Ig-like domain-containing protein (A0A3Q3A2R2) in Gallus gallus

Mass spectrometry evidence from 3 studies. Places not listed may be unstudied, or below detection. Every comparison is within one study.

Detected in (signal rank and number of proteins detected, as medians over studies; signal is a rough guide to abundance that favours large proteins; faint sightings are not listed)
egg yolk [#10 of 58 (1 study)]
blood plasma [#100 of 160 (1 study)]

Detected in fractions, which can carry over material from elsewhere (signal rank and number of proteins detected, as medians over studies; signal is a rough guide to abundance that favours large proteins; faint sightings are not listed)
egg yolk, extracellular vesicles [#16 of 490 (1 study)]